## Protein kinase, putative (Tc00.1047053506869.60) in Trypanosoma cruzi [Q4D2D8]

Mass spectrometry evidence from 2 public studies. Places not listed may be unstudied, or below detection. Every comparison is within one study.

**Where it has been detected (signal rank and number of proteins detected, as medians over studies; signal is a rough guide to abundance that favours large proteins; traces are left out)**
* cultured cells (Trypanosoma cruzi with Rattus norvegicus)  rank 1400 of 3100 (1 study)
* cultured cells  rank 2200 of 3200 (1 study)
* epimastigotes  rank 4300 of 7500 (1 study)

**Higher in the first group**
* metacyclic trypomastigotes vs epimastigotes — Trypanosoma cruzi Sylvio X10 metacyclic trypomastigotes purified from culture vs Trypanosoma cruzi Sylvio X10 epimastigotes from axenic culture — 2.1-fold (n=4)
* amastigotes vs epimastigotes — Trypanosoma cruzi Sylvio X10 amastigotes purified from infected H9-C2 cardiomyocyte cultures vs Trypanosoma cruzi Sylvio X10 epimastigotes from axenic culture — 5.3-fold (n=4)
* cell-derived trypomastigotes vs epimastigotes — Trypanosoma cruzi Sylvio X10 cell culture-derived trypomastigotes from infected H9-C2 cardiomyocyte cultures vs Trypanosoma cruzi Sylvio X10 epimastigotes from axenic culture — 2.4-fold (n=4)